**glnK1, Nitrogen regulatory protein P-II, Methanococcus maripaludis [Q6M153]**

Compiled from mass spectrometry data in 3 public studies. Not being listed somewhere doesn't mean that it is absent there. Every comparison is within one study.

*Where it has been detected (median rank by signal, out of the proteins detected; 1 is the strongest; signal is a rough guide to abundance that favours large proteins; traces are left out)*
- cultured cells	#380 of 730 (3 studies, 340 to 480)
- cultured cells (Methanococcus maripaludis with Desulfovibrio vulgaris)	#930 of 3000 (1 study)

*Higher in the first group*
- syntrophic coculture of Methanococcus maripaludis and Desulfovibrio vulgaris | HR2 coculture sample 1000 vs ancestral coculture | 3.3-fold (n=5)